# ATPAF2 (ATP synthase mitochondrial F1 complex assembly factor 2) in Sus scrofa [A0A4X1SV88]

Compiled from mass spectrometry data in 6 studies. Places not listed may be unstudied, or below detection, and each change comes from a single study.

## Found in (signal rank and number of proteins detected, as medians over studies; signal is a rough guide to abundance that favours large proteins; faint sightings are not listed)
• anterior pituitary cells	#2200 of 6400 (1 study)
• heart	#1400 of 2400 (1 study)
• heart left ventricle	#1900 of 3500 (1 study)
• pituitary gland	#3100 of 6400 (1 study)
• pancreatic ductal organoids	#3600 of 8300 (1 study)
• pancreas	#4600 of 6900 (1 study)